**Probable enoyl-CoA hydratase 2, mitochondrial (At4g16800), Arabidopsis thaliana**

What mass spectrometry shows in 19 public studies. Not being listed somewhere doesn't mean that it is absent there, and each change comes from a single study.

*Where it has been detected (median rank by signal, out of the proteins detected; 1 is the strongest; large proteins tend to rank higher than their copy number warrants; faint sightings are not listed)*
- seed [no. 1500 of 7800 (1 study)]
- whole plant [no. 1300 of 4900 (3 studies, 1100 to 2300)]
- cultured cells [no. 1500 of 3500 (3 studies, 1200 to 1900)]
- dry seed [no. 1700 of 2800 (1 study)]
- leaf [no. 2200 of 3700 (1 study)]
- cell suspension culture [no. 2600 of 4800 (1 study)]
- seedling [no. 2900 of 5600 (4 studies, 2200 to 3800)]
- root [no. 4500 of 7300 (2 studies, 4000 to 5100)]

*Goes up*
- Cvi-0 vs Col-0, imbibed seeds, monosomal fraction [seeds of Arabidopsis thaliana accession Cvi-0 vs seeds of Arabidopsis thaliana accession Col-0]: 2.3-fold (n=3)
- bpg2-2 mutant vs wild type [3-day-old Arabidopsis thaliana seedlings]: 3.3-fold (n=3)
- bpg2 mutant with heterozygous uS10c deletion vs wild type [3-day-old Arabidopsis thaliana seedlings]: 3.2-fold (n=3)
- nitrogen starvation vs control with nitrogen, in atg5 knockout [Arabidopsis thaliana plants]: 2.4-fold (n=4)
- carbon starvation vs control with carbon, in atg7 knockout [Arabidopsis thaliana plants]: 1.8-fold (n=4)
- nitrogen starvation vs control with nitrogen, in atg7 knockout [Arabidopsis thaliana plants]: 3.7-fold (n=4)
- carbon starvation vs control with carbon, in atg8 nine-gene mutant [Arabidopsis thaliana plants]: 1.7-fold (n=4)
- nitrogen starvation vs control with nitrogen, in atg8 nine-gene mutant [Arabidopsis thaliana plants]: 2.2-fold (n=4)

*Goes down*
- 72 h white light vs 0 h (etiolated) [whole seedlings of Arabidopsis thaliana Col-0 grown 3 days in the dark]: 1.9-fold (n=3)

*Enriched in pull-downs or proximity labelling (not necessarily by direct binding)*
- MTF BirA mitochondrial pull-down vs wild-type control pull-down [streptavidin pull-downs of mitochondria from Arabidopsis thaliana root cell cultures]: 3.3-fold (n=3)
- mRACE pull-down of MTF-labelled mitochondria vs wild-type negative control, root cultures [mRACE affinity purifications from Arabidopsis thaliana root cultures]: 4-fold (n=3)